**Neurospora crassa NCU01654 (Long-chain-fatty-acid-CoA ligase 1) [Q7RWZ6]**

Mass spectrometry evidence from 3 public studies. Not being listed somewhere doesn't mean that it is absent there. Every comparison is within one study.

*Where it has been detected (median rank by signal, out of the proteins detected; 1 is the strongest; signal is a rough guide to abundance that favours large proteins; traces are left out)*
  conidia  #260 of 3600 (1 study)
  mycelium  #310 of 3600 (1 study)
  cultured cells  #670 of 3200 (2 studies, 560 to 790)